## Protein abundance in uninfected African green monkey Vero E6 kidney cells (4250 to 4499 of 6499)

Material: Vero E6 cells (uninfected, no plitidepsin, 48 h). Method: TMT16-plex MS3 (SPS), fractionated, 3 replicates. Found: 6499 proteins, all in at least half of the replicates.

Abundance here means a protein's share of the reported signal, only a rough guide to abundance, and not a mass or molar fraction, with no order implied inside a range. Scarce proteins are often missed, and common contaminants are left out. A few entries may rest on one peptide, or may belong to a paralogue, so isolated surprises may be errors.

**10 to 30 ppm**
* ABHD6 – Monoacylglycerol lipase ABHD6 [Q9BV23]
* ACAT2 – Acetyl-CoA acetyltransferase, cytosolic [Q9BWD1]
* ACP6 – Lysophosphatidic acid phosphatase type 6 [Q5R8C0] from Pongo abelii
* ACSL5 – Long-chain-fatty-acid--CoA ligase 5 [Q9ULC5]
* ADAM9 – Disintegrin and metalloproteinase domain-containing protein 9 [Q13443]
* ADAMTS1 – A disintegrin and metalloproteinase with thrombospondin motifs 1 [Q9UHI8]
* ADARB1 – Double-stranded RNA-specific editase 1 [P78563]
* AKAP10 – A-kinase anchor protein 10, mitochondrial [O43572]
* AKR1A1 – Aldo-keto reductase family 1 member A1 [P14550]
* AKTIP – AKT-interacting protein [Q4R5E1]
* ALDH16A1 – Aldehyde dehydrogenase family 16 member A1 [Q8IZ83]
* ALG2 – Alpha-1,3/1,6-mannosyltransferase ALG2 [Q9H553]
* AMOTL2 – Angiomotin-like protein 2 [Q9Y2J4]
* ARL8A – ADP-ribosylation factor-like protein 8A [Q96BM9]
* ARNT – Aryl hydrocarbon receptor nuclear translocator [P27540]
* ATAD2B – ATPase family AAA domain-containing protein 2B [Q9ULI0]
* ATE1 – Arginyl-tRNA--protein transferase 1 [Q2PFX0] from Macaca fascicularis
* ATG3 – Ubiquitin-like-conjugating enzyme ATG3 [Q9NT62]
* ATL1 – Atlastin-1 [Q8WXF7]
* ATP1A3 – Sodium/potassium-transporting ATPase subunit alpha-3 [P13637]
* AUH – Methylglutaconyl-CoA hydratase, mitochondrial [Q13825]
* BBS2 – BBSome complex member BBS2 [Q9BXC9]
* BCS1L – Mitochondrial chaperone BCS1 [Q9Y276]
* BECN1 – Beclin-1 [Q14457]
* BOLA2 – BolA-like protein 2 [Q9H3K6]
* BRI3BP – BRI3-binding protein [Q8WY22]
* BSG – Basigin [P35613]
* C12orf57 – Protein C10 [Q99622]
* CACUL1 – CDK2-associated and cullin domain-containing protein 1 [Q86Y37]
* CARHSP1 – Calcium-regulated heat-stable protein 1 [Q9Y2V2]
* CCDC137 – Coiled-coil domain-containing protein 137 [Q6PK04]
* CCDC59 – Thyroid transcription factor 1-associated protein 26 [Q9P031]
* CD63 – CD63 antigen [P08962]
* CDC26 – Anaphase-promoting complex subunit CDC26 [Q8NHZ8]
* CERCAM – Inactive glycosyltransferase 25 family member 3 [Q5T4B2]
* CHCHD2 – Coiled-coil-helix-coiled-coil-helix domain-containing protein 2 [Q9Y6H1]
* CHMP7 – Charged multivesicular body protein 7 [Q8WUX9]
* CLCN3 – H(+)/Cl(-) exchange transporter 3 [Q5RDJ7]
* CLDN1 – Claudin-1 [O95832]
* COASY – Bifunctional coenzyme A synthase [Q13057]
* COTL1 – Coactosin-like protein [Q14019]
* COX5B – Cytochrome c oxidase subunit 5B, mitochondrial [P10606]
* COX7C – Cytochrome c oxidase subunit 7C, mitochondrial [Q7YRK5] from Carlito syrichta
* CWF19L1 – CWF19-like protein 1 [Q69YN2]
* DAD1 – Dolichyl-diphosphooligosaccharide--protein glycosyltransferase subunit DAD1 [Q5RBB4]
* DALRD3 – DALR anticodon-binding domain-containing protein 3 [Q5D0E6]
* DCBLD2 – Discoidin, CUB and LCCL domain-containing protein 2 [Q96PD2]
* DDB2 – DNA damage-binding protein 2 [Q92466]
* DDHD2 – Triacylglycerol hydrolase DDHD2 [O94830]
* DGUOK – Deoxyguanosine kinase, mitochondrial [Q16854]
* DHCR7 – 7-dehydrocholesterol reductase [Q9UBM7]
* DHTKD1 – 2-oxoadipate dehydrogenase complex component E1 [Q96HY7]
* DHX58 – ATP-dependent RNA helicase DHX58 [Q96C10]
* DNM1 – Dynamin-1 [Q05193]
* DNMT3A – DNA (cytosine-5)-methyltransferase 3A [Q9Y6K1]
* DNPEP – Aspartyl aminopeptidase [Q9ULA0]
* DR1 – Protein Dr1 [Q01658]
* DSCC1 – Sister chromatid cohesion protein DCC1 [Q9BVC3]
* DUT – Deoxyuridine 5'-triphosphate nucleotidohydrolase, mitochondrial [P33316]
* DYM – Dymeclin [Q5RAW5]
* DYRK1A – Dual specificity tyrosine-phosphorylation-regulated kinase 1A [Q13627]
* EEF1E1 – Eukaryotic translation elongation factor 1 epsilon-1 [O43324]
* ENDOD1 – Endonuclease domain-containing 1 protein [O94919]
* ENOPH1 – Enolase-phosphatase E1 [Q9UHY7]
* FAM120B – Constitutive coactivator of peroxisome proliferator-activated receptor gamma [Q96EK7]
* FANCD2 – Fanconi anemia group D2 protein [Q9BXW9]
* FBXO3 – F-box only protein 3 [Q9UK99]
* FBXW11 – F-box/WD repeat-containing protein 11 [Q9UKB1]
* FCSK – L-fucose kinase [Q8N0W3]
* FKBPL – FK506-binding protein-like [Q9UIM3]
* FN3KRP – Ketosamine-3-kinase [Q9HA64]
* FOLR1 – Folate receptor alpha [P15328]
* FRMD8 – FERM domain-containing protein 8 [Q9BZ67]
* FTL – Ferritin light chain [P02792]
* GALNT4 – Polypeptide N-acetylgalactosaminyltransferase 4 [Q8N4A0]
* GATC – Glutamyl-tRNA(Gln) amidotransferase subunit C, mitochondrial [O43716]
* GEMIN2 – Gem-associated protein 2 [O14893]
* GOPC – Golgi-associated PDZ and coiled-coil motif-containing protein [Q9HD26]
* GPSM1 – G-protein-signaling modulator 1 [Q86YR5]
* GPX1 – Glutathione peroxidase 1 [Q865R2] from Macaca fuscata
* GSKIP – GSK3-beta interaction protein [Q4R812]
* GTF2IRD1 – General transcription factor II-I repeat domain-containing protein 1 [Q9UHL9]
* GXYLT1 – Glucoside xylosyltransferase 1 [Q4G148]
* GZF1 – GDNF-inducible zinc finger protein 1 [Q9H116]
* HAX1 – HCLS1-associated protein X-1 [O00165]
* HBB – Hemoglobin subunit beta [P02032] from Ateles geoffroyi
* HEATR5A – HEAT repeat-containing protein 5A [Q86XA9]
* HECTD3 – E3 ubiquitin-protein ligase HECTD3 [Q5T447]
* HECTD4 – Probable E3 ubiquitin-protein ligase HECTD4 [Q9Y4D8]
* HGFAC – Hepatocyte growth factor activator serine protease [Q04756]
* HMGCL – Hydroxymethylglutaryl-CoA lyase, mitochondrial [Q8HXZ6] from Macaca fascicularis
* HMGN1 – Non-histone chromosomal protein HMG-14 [P05114]
* HPF1 – Histone PARylation factor 1 [Q9NWY4]
* HPS5 – BLOC-2 complex member HPS5 [Q9UPZ3]
* HYPK – Huntingtin-interacting protein K [Q2PFU1]
* IAH1 – Isoamyl acetate-hydrolyzing esterase 1 homolog [Q2TAA2]
* IFI35 – Interferon-induced 35 kDa protein [P80217]
* IFT70A – Intraflagellar transport protein 70A [Q86WT1]
* IGDCC4 – Immunoglobulin superfamily DCC subclass member 4 [Q8TDY8]
* IMP3 – U3 small nucleolar ribonucleoprotein protein IMP3 [Q9NV31]
* INIP – SOSS complex subunit C [Q9NRY2]
* INSR – Insulin receptor [P06213]
* INTS3 – Integrator complex subunit 3 [Q68E01]
* IQCJ-SCHIP1/SCHIP1 – IQCJ-SCHIP1 readthrough transcript protein [B3KU38]
* IQSEC1 – IQ motif and SEC7 domain-containing protein 1 [Q6DN90]
* ISOC2 – Isochorismatase domain-containing protein 2 [Q4R826]
* ITGA6 – Integrin alpha-6 [P23229]
* ITPRID2 – Protein ITPRID2 [P28290]
* KANSL1 – KAT8 regulatory NSL complex subunit 1 [Q7Z3B3]
* KATNAL1 – Katanin p60 ATPase-containing subunit A-like 1 [A9RA82]
* KDM2B – Lysine-specific demethylase 2B [Q8NHM5]
* KDM4B – Lysine-specific demethylase 4B [O94953]
* KLHDC4 – Kelch domain-containing protein 4 [Q8TBB5]
* KPNA3 – Importin subunit alpha-4 [O00505]
* KPNA6 – Importin subunit alpha-7 [O60684]
* KSR1 – Kinase suppressor of Ras 1 [Q8IVT5]
* LETMD1 – LETM1 domain-containing protein 1 [Q6P1Q0]
* LHX1 – LIM/homeobox protein Lhx1 [Q5IS89]
* LIMK1 – LIM domain kinase 1 [P53667]
* LPCAT3 – Lysophospholipid acyltransferase 5 [Q6P1A2]
* MAK16 – Protein MAK16 homolog [Q9BXY0]
* MAN2C1 – Alpha-mannosidase 2C1 [Q9NTJ4]
* MAP3K2 – Mitogen-activated protein kinase kinase kinase 2 [Q9Y2U5]
* MAP3K7 – Mitogen-activated protein kinase kinase kinase 7 [O43318]
* MAPK12 – Mitogen-activated protein kinase 12 [P53778]
* MARCHF5 – E3 ubiquitin-protein ligase MARCHF5 [Q9NX47] from Chlorocebus sabaeus
* MAX – Protein max [P61244]
* MBD4 – Methyl-CpG-binding domain protein 4 [O95243]
* MBLAC2 – Acyl-coenzyme A thioesterase MBLAC2 [Q68D91]
* MFSD10 – Major facilitator superfamily domain-containing protein 10 [Q14728]
* MISP – Mitotic interactor and substrate of PLK1 [Q8IVT2]
* MOB4 – MOB-like protein phocein [Q9Y3A3]
* MOCS2 – Molybdopterin synthase catalytic subunit [Q5RA61] from Pongo abelii
* MORF4L1 – Mortality factor 4-like protein 1 [Q5NVP9] from Pongo abelii
* MORF4L2 – Mortality factor 4-like protein 2 [Q15014]
* MRPL18 – Large ribosomal subunit protein uL18m [Q9H0U6]
* MRPL20 – Large ribosomal subunit protein bL20m [Q9BYC9]
* MRPL28 – Large ribosomal subunit protein bL28m [Q13084]
* MRPL45 – Large ribosomal subunit protein mL45 [Q9BRJ2]
* MRPL50 – Large ribosomal subunit protein mL50 [Q8N5N7]
* MRPL53 – Large ribosomal subunit protein mL53 [Q5RB44] from Pongo abelii
* MRPL55 – Large ribosomal subunit protein mL55 [Q7Z7F7]
* MRPS10 – Small ribosomal subunit protein uS10m [P82664]
* MRPS18B – Small ribosomal subunit protein mS40 [Q5TM62] from Macaca mulatta
* MTG2 – Mitochondrial ribosome-associated GTPase 2 [Q5RDW1] from Pongo abelii
* MTRR – Methionine synthase reductase [Q9UBK8]
* MVB12A – Multivesicular body subunit 12A [Q96EY5]
* MYD88 – Myeloid differentiation primary response protein MyD88 [B3Y680] from Cercocebus atys
* NAA20 – N-alpha-acetyltransferase 20 [Q2PFM2]
* NABP2 – SOSS complex subunit B1 [Q9BQ15]
* NCDN – Neurochondrin [Q9UBB6]
* NCF2 – Neutrophil cytosol factor 2 [P19878]
* NEK3 – Serine/threonine-protein kinase Nek3 [P51956]
* NMI – N-myc-interactor [Q13287]
* NOC4L – Nucleolar complex protein 4 homolog [Q9BVI4]
* NOP10 – H/ACA ribonucleoprotein complex subunit 3 [Q9NPE3]
* NUMBL – Numb-like protein [Q9Y6R0]
* OGFR – Opioid growth factor receptor [Q9NZT2]
* ORC3 – Origin recognition complex subunit 3 [Q9UBD5]
* PASK – PAS domain-containing serine/threonine-protein kinase [Q96RG2]
* PFKFB3 – 6-phosphofructo-2-kinase/fructose-2,6-bisphosphatase 3 [Q5R9C1]
* PLD1 – Phospholipase D1 [Q13393]
* PLIN2 – Perilipin-2 [Q99541]
* PLIN3 – Perilipin-3 [O60664]
* PLK1 – Serine/threonine-protein kinase PLK1 [P53350]
* POLR2I – DNA-directed RNA polymerase II subunit RPB9 [P36954]
* PPP2R1B – Serine/threonine-protein phosphatase 2A 65 kDa regulatory subunit A beta isoform [P30154]
* PPP3CB – Serine/threonine-protein phosphatase 2B catalytic subunit beta isoform [P16298]
* PRKAG2 – 5'-AMP-activated protein kinase subunit gamma-2 [Q5R4S0]
* PRKCZ – Protein kinase C zeta type [Q05513]
* PRPF38A – Pre-mRNA-splicing factor 38A [Q8HXH6]
* PRPSAP2 – Phosphoribosyl pyrophosphate synthase-associated protein 2 [O60256]
* PSME3IP1 – PSME3-interacting protein [Q9GZU8]
* PSMG2 – Proteasome assembly chaperone 2 [Q969U7]
* PTPRG – Receptor-type tyrosine-protein phosphatase gamma [P23470]
* PTPRS – Receptor-type tyrosine-protein phosphatase S [Q13332]
* QTRT2 – Queuine tRNA-ribosyltransferase accessory subunit 2 [Q5R998] from Pongo abelii
* RAB32 – Ras-related protein Rab-32 [Q13637]
* RAB33B – Ras-related protein Rab-33B [Q9H082]
* RABGAP1L – Rab GTPase-activating protein 1-like, isoform 10 [B7ZAP0]
* RANGRF – Ran guanine nucleotide release factor [Q9HD47]
* RAP1A – Ras-related protein Rap-1A [P62834]
* RAPGEF6 – Rap guanine nucleotide exchange factor 6 [Q8TEU7]
* RBM12 – RNA-binding protein 12 [Q5RBM8] from Pongo abelii
* RBM42 – RNA-binding protein 42 [Q9BTD8]
* RFTN1 – Raftlin [Q14699]
* RIPOR1 – Rho family-interacting cell polarization regulator 1 [Q6ZS17]
* RMND5A – E3 ubiquitin-protein transferase RMND5A [Q9H871]
* RNASEH2A – Ribonuclease H2 subunit A [O75792]
* RNASEH2B – Ribonuclease H2 subunit B [Q5TBB1]
* RNF40 – E3 ubiquitin-protein ligase BRE1B [Q5RAU7]
* RNGTT – mRNA-capping enzyme [O60942]
* RPF1 – Ribosome production factor 1 [Q9H9Y2]
* RPRD1A – Regulation of nuclear pre-mRNA domain-containing protein 1A [Q96P16]
* RPUSD2 – Pseudouridylate synthase RPUSD2 [Q8IZ73]
* RPUSD3 – Mitochondrial mRNA pseudouridine synthase RPUSD3 [Q6P087]
* SCRN3 – Secernin-3 [Q0VDG4]
* SEC11C – Signal peptidase complex catalytic subunit SEC11C [Q5RC30] from Pongo abelii
* SERPINB6 – Serpin B6 [Q4R3G2] from Macaca fascicularis
* SH3RF1 – E3 ubiquitin-protein ligase SH3RF1 [Q5RBR0] from Pongo abelii
* SHPK – Sedoheptulokinase [Q9UHJ6]
* SIN3B – Paired amphipathic helix protein Sin3b [O75182]
* SIRPA – Tyrosine-protein phosphatase non-receptor type substrate 1 [P78324]
* SIRT6 – NAD-dependent protein deacylase sirtuin-6 [Q8N6T7]
* SLC25A21 – Mitochondrial 2-oxodicarboxylate carrier [Q5RFB7] from Pongo abelii
* SLC38A1 – Sodium-coupled neutral amino acid symporter 1 [Q9H2H9]
* SLC39A14 – Metal cation symporter ZIP14 [Q5RAB7]
* SMN1 – Survival motor neuron protein [Q4R4F8] from Macaca fascicularis
* SMYD4 – Protein-lysine N-methyltransferase SMYD4 [Q5R5X9] from Pongo abelii
* SPG11 – Spatacsin [Q96JI7]
* STEEP1 – STING ER exit protein [Q5RAT0]
* SUCLA2 – Succinate--CoA ligase [ADP-forming] subunit beta, mitochondrial [Q4R517] from Macaca fascicularis
* SUMF2 – Inactive C-alpha-formylglycine-generating enzyme 2 [Q5RCR5]
* SYNC – Syncoilin [Q9H7C4]
* TAF5L – TAF5-like RNA polymerase II p300/CBP-associated factor-associated factor 65 kDa subunit 5L [O75529]
* TANC2 – Protein TANC2 [Q9HCD6]
* TARBP2 – RISC-loading complex subunit TARBP2 [Q15633]
* TBP – TATA-box-binding protein [Q4R4F5]
* TDRP – Testis development-related protein [Q86YL5]
* TEAD1 – Transcriptional enhancer factor TEF-1 [P28347]
* TEX30 – Testis-expressed protein 30 [Q5JUR7]
* TIMELESS – Protein timeless homolog [Q9UNS1]
* TMED5 – Transmembrane emp24 domain-containing protein 5 [Q5R809] from Pongo abelii
* TMEM102 – Transmembrane protein 102 [Q8N9M5]
* TMEM126A – Transmembrane protein 126A [Q9H061]
* TMEM161B – Transmembrane protein 161B [Q8NDZ6]
* TMEM237 – Transmembrane protein 237 [Q96Q45]
* TMEM33 – Transmembrane protein 33 [P57088]
* TOMM20 – Mitochondrial import receptor subunit TOM20 homolog [Q15388]
* TOMM34 – Mitochondrial import receptor subunit TOM34 [A4K2V0] from Pongo abelii
* TOR1AIP2 – Torsin-1A-interacting protein 2 [Q8NFQ8]
* TRAF2 – TNF receptor-associated factor 2 [Q12933]
* TRAPPC1 – Trafficking protein particle complex subunit 1 [Q9Y5R8]
* TTC17 – Tetratricopeptide repeat protein 17 [Q96AE7]
* UNC13D – Protein unc-13 homolog D [Q70J99]
* USP11 – Ubiquitin carboxyl-terminal hydrolase 11 [P51784]
* USP13 – Ubiquitin carboxyl-terminal hydrolase 13 [Q92995]
* USP40 – Ubiquitin carboxyl-terminal hydrolase 40 [Q9NVE5]
* VEZF1 – Vascular endothelial zinc finger 1 [Q14119]
* VTI1B – Vesicle transport through interaction with t-SNAREs homolog 1B [Q9UEU0]
* WARS2 – Tryptophan--tRNA ligase, mitochondrial [Q9UGM6]
* YBEY – Endoribonuclease YbeY [P58557]
* ZC3H14 – Zinc finger CCCH domain-containing protein 14 [Q6PJT7]
* ZFP36L1 – mRNA decay activator protein ZFP36L1 [Q07352]
* ZNF143 – Zinc finger protein 143 [P52747]
* ZNF259 – Zinc finger protein ZPR1 [A9CB27] from Papio anubis
* ZNF277 – Zinc finger protein 277 [Q9NRM2]
* ZNF330 – Zinc finger protein 330 [Q9Y3S2]
* ZNF622 – Cytoplasmic 60S subunit biogenesis factor ZNF622 [Q969S3]
* ZWILCH – Protein zwilch homolog [Q9H900]